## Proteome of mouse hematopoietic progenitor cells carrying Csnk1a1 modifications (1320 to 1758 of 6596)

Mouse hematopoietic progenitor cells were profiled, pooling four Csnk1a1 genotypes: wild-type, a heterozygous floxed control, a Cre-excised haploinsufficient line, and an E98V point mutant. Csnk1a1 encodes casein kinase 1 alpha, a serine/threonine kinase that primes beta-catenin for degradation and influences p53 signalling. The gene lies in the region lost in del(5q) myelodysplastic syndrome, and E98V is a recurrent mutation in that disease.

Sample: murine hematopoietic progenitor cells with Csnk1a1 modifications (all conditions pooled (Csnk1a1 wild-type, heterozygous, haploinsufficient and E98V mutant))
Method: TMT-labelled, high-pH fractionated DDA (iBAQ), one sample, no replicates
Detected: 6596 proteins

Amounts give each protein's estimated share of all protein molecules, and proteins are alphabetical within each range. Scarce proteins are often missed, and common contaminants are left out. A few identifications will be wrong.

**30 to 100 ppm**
Aacs, Acetoacetyl-CoA synthetase
Abcb7, Iron-sulfur clusters transporter ABCB7, mitochondrial
Acot9/Acot10, Acyl-coenzyme A thioesterase 9, mitochondrial
Acsl5, Long-chain-fatty-acid--CoA ligase 5
Actr1a, Alpha-centractin
Acyp1, Acylphosphatase-1
Adk, Adenosine kinase
Adpgk, ADP-dependent glucokinase
Adrm1, Proteasomal ubiquitin receptor ADRM1
Agk, Acylglycerol kinase, mitochondrial
Agps, Alkyldihydroxyacetonephosphate synthase, peroxisomal
Aip, AH receptor-interacting protein
Ak3, GTP:AMP phosphotransferase AK3, mitochondrial
Akr1a1, Aldo-keto reductase family 1 member A1
Akr7a2, Aflatoxin B1 aldehyde reductase member 2
Alg2, Alpha-1,3/1,6-mannosyltransferase ALG2
Alg5, Dolichyl-phosphate beta-glucosyltransferase
Ampd2, AMP deaminase 2
Anxa4, Annexin A4
Ap1b1, AP-1 complex subunit beta-1
Ap1m1, AP-1 complex subunit mu-1
Ap2m1, AP-2 complex subunit mu
Apobec3, DNA dC->dU-editing enzyme APOBEC-3
Arhgap1, Rho GTPase-activating protein 1
Arhgef1, Rho guanine nucleotide exchange factor 1
Arhgef2, Rho guanine nucleotide exchange factor 2
Arl6ip1, ADP-ribosylation factor-like protein 6-interacting protein 1
Arpc5l, Actin-related protein 2/3 complex subunit 5-like protein
Arpp19, cAMP-regulated phosphoprotein 19
Asf1a, Histone chaperone ASF1A
Atf1, Cyclic AMP-dependent transcription factor ATF-1
Atp6v1c1, V-type proton ATPase subunit C 1
Atp6v1d, V-type proton ATPase subunit D
Atp6v1f, V-type proton ATPase subunit F
Atp6v1h, V-type proton ATPase subunit H
Atxn2l, Ataxin-2-like protein
Bckdha, 2-oxoisovalerate dehydrogenase subunit alpha, mitochondrial
Bclaf1, Bcl-2-associated transcription factor 1
Bin2, Bridging integrator 2
Blvra, Biliverdin reductase A
Bola1, BolA-like protein 1
Bop1, Ribosome biogenesis protein BOP1
Brix1, Ribosome biogenesis protein BRX1 homolog
Bsg, Basigin
Cab39, Calcium-binding protein 39
Cand1, Cullin-associated NEDD8-dissociated protein 1
Capns1, Calpain small subunit 1
Casp3, Caspase-3
Ccar1, Cell division cycle and apoptosis regulator protein 1
Ccar2, Cell cycle and apoptosis regulator protein 2
Ccdc47, PAT complex subunit CCDC47
Ccdc50, Coiled-coil domain-containing protein 50
Cd99, CD99 antigen
Cdc5l, Cell division cycle 5-like protein
Cdipt, CDP-diacylglycerol--inositol 3-phosphatidyltransferase
Cdk2ap1/Cdk2ap2, Cyclin-dependent kinase 2-associated protein 1
Celf1, CUGBP Elav-like family member 1
Cers2, Ceramide synthase 2
Cetn2, Centrin-2
Cggbp1, CGG triplet repeat-binding protein 1
Chmp1a, Charged multivesicular body protein 1a
Chmp2a, Charged multivesicular body protein 2a
Chmp3, Charged multivesicular body protein 3
Chmp5, Charged multivesicular body protein 5
Chp1, Calcineurin B homologous protein 1
Clint1, Clathrin interactor 1
Cmtm6, CKLF-like MARVEL transmembrane domain-containing protein 6
Cnot3, CCR4-NOT transcription complex subunit 3
Commd2, COMM domain-containing protein 2
Cope, Coatomer subunit epsilon
Cops6, COP9 signalosome complex subunit 6
Cops8, COP9 signalosome complex subunit 8
Coro1c, Coronin-1C
Cox14, Cytochrome c oxidase assembly protein COX14
Cox15, Heme A synthase COX15
Creg1, Protein CREG1
Crip1, Cysteine-rich protein 1
Crnkl1, Crooked neck-like protein 1
Csk, Tyrosine-protein kinase CSK
Csnk1a1, Casein kinase I isoform alpha
Csnk2a2, Casein kinase II subunit alpha'
Cst3, Cystatin-C
Cstf2, Cleavage stimulation factor subunit 2
Ctbp1, C-terminal-binding protein 1
Ctbp2, C-terminal-binding protein 2
Ctnnbl1, Beta-catenin-like protein 1
Ctps1, CTP synthase 1
Ctsa, Lysosomal protective protein
Ctsb, Cathepsin B
Cuta, Protein CutA
Cwc15, Spliceosome-associated protein CWC15 homolog
Cwc25, Pre-mRNA-splicing factor CWC25 homolog
Cyp51a1, Lanosterol 14-alpha demethylase
Cyria, CYFIP-related Rac1 interactor A
Dap3, Small ribosomal subunit protein mS29
Dazap1, DAZ-associated protein 1
Dcakd, Dephospho-CoA kinase domain-containing protein
Dctn2, Dynactin subunit 2
Ddt, D-dopachrome decarboxylase
Ddx23, Probable ATP-dependent RNA helicase DDX23
Ddx47, Probable ATP-dependent RNA helicase DDX47
Decr1, 2,4-dienoyl-CoA reductase [(3E)-enoyl-CoA-producing], mitochondrial
Dimt1, Dimethyladenosine transferase
Dnajb1, DnaJ homolog subfamily B member 1
Dnajb6, DnaJ homolog subfamily B member 6
Dnajc10, DnaJ homolog subfamily C member 10
Dnajc11, DnaJ homolog subfamily C member 11
Dnajc2, DnaJ homolog subfamily C member 2
Dnajc5, DnaJ homolog subfamily C member 5
Dnase2, Deoxyribonuclease-2-alpha
Dnm1l, Dynamin-1-like protein
Dnm2, Dynamin-2
Dnph1, 5-hydroxymethyl-dUMP N-hydrolase
Drg1, Developmentally-regulated GTP-binding protein 1
Drg2, Developmentally-regulated GTP-binding protein 2
Dync1i2, Cytoplasmic dynein 1 intermediate chain 2
Dync1li1, Cytoplasmic dynein 1 light intermediate chain 1
Ecpas, Proteasome adapter and scaffold protein ECM29
Edf1, Endothelial differentiation-related factor 1
Ehd1, EH domain-containing protein 1
Ehd4, EH domain-containing protein 4
Eif5, Eukaryotic translation initiation factor 5
Elf1, ETS-related transcription factor Elf-1
Elp1, Elongator complex protein 1
Elp3, Elongator complex protein 3
Emc1, ER membrane protein complex subunit 1
Emc2, ER membrane protein complex subunit 2
Emc7, Endoplasmic reticulum membrane protein complex subunit 7
Emg1, Ribosomal RNA small subunit methyltransferase NEP1
Erg28, Ergosterol biosynthetic protein 28 homolog
Etfdh, Electron transfer flavoprotein-ubiquinone oxidoreductase, mitochondrial
Etv6, Transcription factor ETV6
FAM120A, Constitutive coactivator of PPAR-gamma-like protein 1
Fam98b, Protein FAM98B
Fdxr, NADPH:adrenodoxin oxidoreductase, mitochondrial
Fkbp8, Peptidyl-prolyl cis-trans isomerase FKBP8
Fmnl1, Formin-like protein 1
Fmr1, Fragile X messenger ribonucleoprotein 1
Foxp1, Forkhead box protein P1
Fubp3, Far upstream element (FUSE) binding protein 3
Gar1, H/ACA ribonucleoprotein complex subunit 1
Gcn1, Stalled ribosome sensor GCN1
Get3, ATPase GET3
Gla, Alpha-galactosidase A
Glb1, Beta-galactosidase
Glrx, Glutaredoxin-1
Glrx5, Glutaredoxin-related protein 5, mitochondrial
Gmpr2, GMP reductase 2
Gng2, Guanine nucleotide-binding protein G(I)/G(S)/G(O) subunit gamma-2
Gnl3, Guanine nucleotide-binding protein-like 3
Gps1, COP9 signalosome complex subunit 1
Grhpr, Glyoxylate reductase/hydroxypyruvate reductase
Gtf2f2, General transcription factor IIF subunit 2
Gtpbp4, GTP-binding protein 4
Gyg1, Glycogenin-1
H2-T23, H-2 class I histocompatibility antigen, D-37 alpha chain
Hacd3, Very-long-chain (3R)-3-hydroxyacyl-CoA dehydratase 3
Hars1, Histidine--tRNA ligase, cytoplasmic
Hat1, Histone acetyltransferase type B catalytic subunit
Hccs, Holocytochrome c-type synthase
Hexim1, Protein HEXIM1
Hibch, 3-hydroxyisobutyryl-CoA hydrolase, mitochondrial
Hmgcs1, Hydroxymethylglutaryl-CoA synthase, cytoplasmic
Hnrnph3, Heterogeneous nuclear ribonucleoprotein H3
Hnrnpll, Heterogeneous nuclear ribonucleoprotein L-like
Hnrnpul1, Heterogeneous nuclear ribonucleoprotein U-like protein 1
Htatip2, Protein HTATIP2
Iars2, Isoleucine--tRNA ligase, mitochondrial
Ifi47, GTP-binding protein
Ik, Protein Red
Ikzf1, DNA-binding protein Ikaros
Ilf3, Interleukin enhancer-binding factor 3
Imp3, U3 small nucleolar ribonucleoprotein protein IMP3
Imp4, U3 small nucleolar ribonucleoprotein protein IMP4
Impa1, Inositol monophosphatase 1
Impa2, Inositol monophosphatase 2
Ipo7, Importin-7
Ist1, IST1 homolog
Isy1, Pre-mRNA-splicing factor ISY1 homolog
Itgal, Integrin alpha-L
Itm2b, Integral membrane protein 2B
Ivd, Isovaleryl-CoA dehydrogenase, mitochondrial
Kif2a, Kinesin-like protein KIF2A
Kif5b, Kinesin-1 heavy chain
Kpna1, Importin subunit alpha-5
Kptn, KICSTOR complex protein kaptin
Krr1, KRR1 small subunit processome component homolog
Lamtor3, Ragulator complex protein LAMTOR3
Larp1, La-related protein 1
Lasp1, LIM and SH3 domain protein 1
Lims1, LIM and senescent cell antigen-like-containing domain protein 1
Lrpap1, Alpha-2-macroglobulin receptor-associated protein
Lrrfip1, Leucine-rich repeat flightless-interacting protein 1
Lxn, Latexin
Lypla2, Acyl-protein thioesterase 2
Lyrm4, LYR motif-containing protein 4
Mad2l1, Mitotic spindle assembly checkpoint protein MAD2A
Manba, Beta-mannosidase
Map2k1, Dual specificity mitogen-activated protein kinase kinase 1
Map2k2, Dual specificity mitogen-activated protein kinase kinase 2
Map2k3, Dual specificity mitogen-activated protein kinase kinase 3
Map2k6, Dual specificity mitogen-activated protein kinase kinase 6
Mapk14, Mitogen-activated protein kinase 14
Mapkapk2, MAP kinase-activated protein kinase 2
Mapkapk3, MAP kinase-activated protein kinase 3
Mbd3, Methyl-CpG-binding domain protein 3
Mcts1, Malignant T-cell-amplified sequence 1
Metap2, Methionine aminopeptidase 2
Mki67, Proliferation marker protein Ki-67
Mlkl, Mixed lineage kinase domain-like protein
Mndal, Myeloid cell nuclear differentiation antigen-like protein
Mob1a, MOB kinase activator 1A
Mogs, Mannosyl-oligosaccharide glucosidase
Mpst, 3-mercaptopyruvate sulfurtransferase
Mri1, Methylthioribose-1-phosphate isomerase
Mrpl1, Large ribosomal subunit protein uL1m
Mrpl21, Large ribosomal subunit protein bL21m
Mrpl22, Large ribosomal subunit protein uL22m
Mrpl24, Large ribosomal subunit protein uL24m
Mrpl28, Large ribosomal subunit protein bL28m
Mrpl30, Large ribosomal subunit protein uL30m
Mrpl37, Large ribosomal subunit protein mL37
Mrpl41, Large ribosomal subunit protein mL41
Mrpl43, Large ribosomal subunit protein mL43
Mrpl48, Large ribosomal subunit protein mL48
Mrpl50, Large ribosomal subunit protein mL50
Mrps16, Small ribosomal subunit protein bS16m
Mrps17, Small ribosomal subunit protein uS17m
Mrps21, Small ribosomal subunit protein bS21m
Mrps22, Small ribosomal subunit protein mS22
Mrps23, Small ribosomal subunit protein mS23
Mrps27, Small ribosomal subunit protein mS27
Mrps28, Small ribosomal subunit protein bS1m
Mrps35, Small ribosomal subunit protein mS35
Mrps7, Small ribosomal subunit protein uS7m
Msi2, RNA-binding protein Musashi homolog 2
Msra, Mitochondrial peptide methionine sulfoxide reductase
Mta3, Metastasis-associated protein MTA3
Mtap, S-methyl-5'-thioadenosine phosphorylase
Mtrex, Exosome RNA helicase MTR4
Myh14, Myosin-14
Naa10, N-alpha-acetyltransferase 10
Naca, Nascent polypeptide-associated complex subunit alpha, muscle-specific form
Naglu, Alpha-N-acetylglucosaminidase
Napa, Alpha-soluble NSF attachment protein
Ncapd2, Condensin complex subunit 1
Ncaph, Condensin complex subunit 2
Ncbp1, Nuclear cap-binding protein subunit 1
Ncbp2, Nuclear cap-binding protein subunit 2
Nckap1l, Nck-associated protein 1-like
Ncstn, Nicastrin
Ndufa3, NADH dehydrogenase [ubiquinone] 1 alpha subcomplex subunit 3
Ndufaf1, Complex I intermediate-associated protein 30, mitochondrial
Ndufb6, NADH dehydrogenase [ubiquinone] 1 beta subcomplex subunit 6
Ndufb8, NADH dehydrogenase [ubiquinone] 1 beta subcomplex subunit 8, mitochondrial
Ndufb9, NADH dehydrogenase [ubiquinone] 1 beta subcomplex subunit 9
Ndufs5, NADH dehydrogenase [ubiquinone] iron-sulfur protein 5
Nfya, Nuclear transcription factor Y subunit alpha
Nherf1, Na(+)/H(+) exchange regulatory cofactor NHE-RF1
Nifk, MKI67 FHA domain-interacting nucleolar phosphoprotein
Nipsnap1, Protein NipSnap homolog 1
Nmt1, Glycylpeptide N-tetradecanoyltransferase 1
Nomo1, BOS complex subunit NOMO1
Nop10, H/ACA ribonucleoprotein complex subunit 3
Nop16, Nucleolar protein 16
Npm3, Nucleoplasmin-3
Nsdhl, Sterol-4-alpha-carboxylate 3-dehydrogenase, decarboxylating
Nup107, Nuclear pore complex protein Nup107
Nup37, Nucleoporin Nup37
Nup43, Nucleoporin Nup43
Nup54, Nuclear pore complex protein Nup54
Nup58, Nucleoporin p58/p45
Nup88, Nuclear pore complex protein Nup88
Nxf1, Nuclear RNA export factor 1
Ociad1, OCIA domain-containing protein 1
Ogt, UDP-N-acetylglucosamine--peptide N-acetylglucosaminyltransferase 110 kDa subunit
Oxa1l, Mitochondrial inner membrane protein OXA1L
P10404, MLV-related proviral Env polyprotein
Pafah1b2, Platelet-activating factor acetylhydrolase IB subunit alpha2
Pam16, Mitochondrial import inner membrane translocase subunit TIM16
Pccb, Propionyl-CoA carboxylase beta chain, mitochondrial
Pcyox1l, Prenylcysteine oxidase 1-like
Pdcd10, Programmed cell death protein 10
Pds5a, Sister chromatid cohesion protein PDS5 homolog A
Pds5b, Sister chromatid cohesion protein PDS5 homolog B
Pet100, Protein PET100 homolog, mitochondrial
Pex14, Peroxisomal membrane protein PEX14
Pfas, Phosphoribosylformylglycinamidine synthase
Pgrmc2, Membrane-associated progesterone receptor component 2
Phf5a, PHD finger-like domain-containing protein 5A
Pigs, GPI-anchor transamidase component PIGS
Pip4k2a, Phosphatidylinositol 5-phosphate 4-kinase type-2 alpha
Pip4k2b, Phosphatidylinositol 5-phosphate 4-kinase type-2 beta
Pitpnb, Phosphatidylinositol transfer protein beta isoform
Plin3, Perilipin-3
Plod3, Multifunctional procollagen lysine hydroxylase and glycosyltransferase LH3
Plpbp, Pyridoxal phosphate homeostasis protein
Plscr1, Phospholipid scramblase 1
Plscr3, Phospholipid scramblase 3
Pmm2, Phosphomannomutase 2
Pmpca, Mitochondrial-processing peptidase subunit alpha
Pold1, DNA polymerase delta catalytic subunit
Poldip2, Polymerase delta-interacting protein 2
Polr2c, DNA-directed RNA polymerase II subunit RPB3
Polr2h, DNA-directed RNA polymerases I, II, and III subunit RPABC3
Polr2l, DNA-directed RNA polymerases I, II, and III subunit RPABC5
Ppan, Suppressor of SWI4 1 homolog
Ppfia1, Ppfia1 protein
Ppie, Peptidyl-prolyl cis-trans isomerase E
Ppif, Peptidyl-prolyl cis-trans isomerase F, mitochondrial
Ppm1f, Protein phosphatase 1F
Ppp2r1b, Serine/threonine-protein phosphatase 2A 65 kDa regulatory subunit A beta isoform
Ppp2r2a, Serine/threonine-protein phosphatase 2A 55 kDa regulatory subunit B alpha isoform
Ppp3r1, Calcineurin subunit B type 1
Prkcd, Protein kinase C delta type
Prmt5, Protein arginine N-methyltransferase 5
Prpf38a, Pre-mRNA-splicing factor 38A
Prpf6, Pre-mRNA-processing factor 6
Prpsap1, Phosphoribosyl pyrophosphate synthase-associated protein 1
Psap, Prosaposin
Psip1, PC4 and SFRS1-interacting protein
Psmb6, Proteasome subunit beta type-6
Psmd5, 26S proteasome non-ATPase regulatory subunit 5
Psmd9, 26S proteasome non-ATPase regulatory subunit 9
Psmg3, Proteasome assembly chaperone 3
Pspc1, Paraspeckle component 1
Pum3, Pumilio homolog 3
Pura, Transcriptional activator protein Pur-alpha
Pyhin1, Pyrin and HIN domain-containing protein 1
Q9D937, Uncharacterized protein C11orf98 homolog
Qdpr, Dihydropteridine reductase
Qki, KH domain-containing RNA-binding protein QKI
Rab3d, Ras-related protein Rab-3D
Rab9a, Ras-related protein Rab-9A
Rad23a, UV excision repair protein RAD23 homolog A
Rad50, DNA repair protein RAD50
Rae1, mRNA export factor
Rala, Ras-related protein Ral-A
Ralb, Ras-related protein Ral-B
Ranbp3, Ran-binding protein 3
Rbm25, RNA-binding protein 25
Rbx1, E3 ubiquitin-protein ligase RBX1
Rcn2, Reticulocalbin-2
Ripk1, Receptor-interacting serine/threonine-protein kinase 1
Ripk3, Receptor-interacting serine/threonine-protein kinase 3
Rnmt, mRNA cap guanine-N(7) methyltransferase
Rnpep, Aminopeptidase B
Rpa2, Replication protein A 32 kDa subunit
Rpf2, Ribosome production factor 2 homolog
Rpl7l1, Large ribosomal subunit protein uL30-like 1
Rps6ka3, Ribosomal protein S6 kinase alpha-3
Rragc, Ras-related GTP-binding protein C
Rtn4, Reticulon-4
Rwdd1, RWD domain-containing protein 1
S100a13, Protein S100-A13
Safb, Scaffold attachment factor B1
Sash3, SAM and SH3 domain-containing protein 3
Sbds, Ribosome maturation protein SBDS
Sdc1, Syndecan-1
Sdhd, Succinate dehydrogenase [ubiquinone] cytochrome b small subunit, mitochondrial
Sec31a, Protein transport protein Sec31A
Sec61g, Protein transport protein Sec61 subunit gamma
Sec62, Translocation protein SEC62
Serinc3, Serine incorporator 3
Sfxn3, Sideroflexin-3
Sgta, Small glutamine-rich tetratricopeptide repeat-containing protein alpha
Slc25a12, Electrogenic aspartate/glutamate antiporter SLC25A12, mitochondrial
Slc25a13, Electrogenic aspartate/glutamate antiporter SLC25A13, mitochondrial
Slc25a15, Mitochondrial ornithine transporter 1
Slc25a24, Mitochondrial adenyl nucleotide antiporter SLC25A24
Slc2a1, Solute carrier family 2, facilitated glucose transporter member 1
Slc7a5, Large neutral amino acids transporter small subunit 1
Smarcb1, SWI/SNF-related matrix-associated actin-dependent regulator of chromatin subfamily B member 1
Smchd1, Structural maintenance of chromosomes flexible hinge domain-containing protein 1
Smu1, WD40 repeat-containing protein SMU1
Snap23, Synaptosomal-associated protein 23
Snw1, SNW domain-containing protein 1
Snx12, Sorting nexin-12
Snx6, Sorting nexin-6
Sp110, Sp110 nuclear body protein
Srsf9, Serine/arginine-rich splicing factor 9
Stap1, Signal-transducing adaptor protein 1
Stat5b, Signal transducer and activator of transcription 5B
Stk10, Serine/threonine-protein kinase 10
Stk3, Serine/threonine-protein kinase 3
Sugt1, Protein SGT1 homolog
Supt5h, Transcription elongation factor SPT5
Surf4, Surfeit locus protein 4
Syk, Tyrosine-protein kinase SYK
Taf15, TAF15 RNA polymerase II, TATA box binding protein (TBP)-associated factor
Tax1bp1, Tax1-binding protein 1 homolog
Tbc1d15, TBC1 domain family member 15
Tbca, Tubulin-specific chaperone A
Tbcb, Tubulin-folding cofactor B
Tbl3, Transducin beta-like protein 3
Tcerg1, Transcription elongation regulator 1
Tex29, Testis-expressed protein 29
Tfg, TFG protein
Thumpd1, THUMP domain-containing protein 1
Thyn1, Thymocyte nuclear protein 1
Timm10, Mitochondrial import inner membrane translocase subunit Tim10
Timm44, Mitochondrial import inner membrane translocase subunit TIM44
Tm9sf2, Transmembrane 9 superfamily member 2
Tm9sf4, Transmembrane 9 superfamily member 4
Tmem160, Transmembrane protein 160
Tmem167a, Protein kish-A
Tmem30a, Cell cycle control protein 50A
Tnpo1, Transportin-1
Tnpo2, Transportin-2
Tomm34, Mitochondrial import receptor subunit TOM34
Trappc3, Trafficking protein particle complex subunit 3
Trir, Telomerase RNA component interacting RNase
Tsc22d3, TSC22 domain family protein 3
Tsg101, Tumor susceptibility gene 101 protein
Tsnax, Translin-associated protein X
Twf2, Twinfilin-2
Txlna, Alpha-taxilin
Txnrd1, Thioredoxin reductase 1, cytoplasmic
Tyms, Thymidylate synthase
U2af1l4, Splicing factor U2AF 26 kDa subunit
U2surp, U2 snRNP-associated SURP motif-containing protein
Ubap2l, Ubiquitin-associated protein 2-like
Ube2a, Ubiquitin-conjugating enzyme E2 A
Ube2k, Ubiquitin-conjugating enzyme E2 K
Ube3a, Ubiquitin-protein ligase E3A
Ubqln1, Ubiquilin-1
Ubqln2, Ubiquilin-2
Uqcc5, Ubiquinol-cytochrome c reductase complex assembly factor 5
Utp11, Probable U3 small nucleolar RNA-associated protein 11
Vamp7, Vesicle-associated membrane protein 7
Vapb, Vesicle-associated membrane protein-associated protein B
Vps4a, Vacuolar protein sorting-associated protein 4A
Wbp2, WW domain-binding protein 2
Wdr12, Ribosome biogenesis protein WDR12
Wdr43, WD repeat-containing protein 43
Xrn2, 5'-3' exoribonuclease 2
Ythdf1, YTH domain-containing family protein 1
Ythdf2, YTH domain-containing family protein 2
Znf706, Zinc finger protein 706